ZMO1167 Peptidase S15 in Zymomonas mobilis

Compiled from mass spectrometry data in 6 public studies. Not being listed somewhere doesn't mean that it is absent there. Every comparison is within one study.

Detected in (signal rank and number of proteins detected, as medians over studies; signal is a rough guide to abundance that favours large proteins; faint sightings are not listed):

- cultured cells  #430 of 1500 (6 studies, 230 to 740)

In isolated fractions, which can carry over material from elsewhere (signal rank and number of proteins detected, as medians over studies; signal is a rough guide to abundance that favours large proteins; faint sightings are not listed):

- cultured cells, culture medium  #200 of 1200 (1 study)

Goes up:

- minimal vs rich medium, anaerobic, growth phase [Zymomonas mobilis ZM4 cells grown in minimal medium with glucose vs Zymomonas mobilis ZM4 cells grown in rich medium with glucose]: 2-fold (n=3)
- minimal vs rich medium, anaerobic, stationary phase [Zymomonas mobilis ZM4 cells grown in minimal medium with glucose vs Zymomonas mobilis ZM4 cells grown in rich medium with glucose]: 2-fold (n=3)

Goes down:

- cellobiose-adapted growth vs glucose growth [extracellular fraction (culture supernatant) of Zymomonas mobilis ZM4 expressing Caulobacter crescentus glycosyl hydrolase GH3]: 3.4-fold (n=3)
- sucrose-adapted growth vs glucose growth [extracellular fraction (culture supernatant) of Zymomonas mobilis ZM4 expressing Caulobacter crescentus glycosyl hydrolase GH3]: 1.9-fold (n=3)
- 50% hydrolysate vs minimal medium [Zymomonas mobilis ZM4 cultures grown anaerobically]: 1.9-fold (n=3)
- 100% hydrolysate vs minimal medium [Zymomonas mobilis ZM4 cultures grown anaerobically]: 2.3-fold (n=3)
- 0.1 M isobutanol vs untreated minimal medium [Zymomonas mobilis ZM4 cultures grown anaerobically]: 1.6-fold (n=4)
- 0.15 M isobutanol vs untreated minimal medium [Zymomonas mobilis ZM4 cultures grown anaerobically]: 7.1-fold (n=4)